Cer 18:0;O3/25:2

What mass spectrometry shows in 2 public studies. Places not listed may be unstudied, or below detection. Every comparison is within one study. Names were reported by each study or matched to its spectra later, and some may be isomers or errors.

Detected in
epididymal adipose tissue (Mus musculus)  1 study
liver (Mus musculus)  1 study
skeletal muscle (Mus musculus)  1 study